== Sus scrofa Aminoadipate aminotransferase (AADAT) ==

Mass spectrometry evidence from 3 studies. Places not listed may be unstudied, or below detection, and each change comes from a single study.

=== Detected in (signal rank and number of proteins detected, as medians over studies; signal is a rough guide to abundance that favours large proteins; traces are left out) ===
* kidney | #510 of 3300 (1 study)
* liver | #2700 of 5600 (1 study)

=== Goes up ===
* cytosolic fraction of kidney from weaned piglets; antioxidant supplementation vs none, both on mycotoxin-contaminated diet: 1.8-fold (n=4)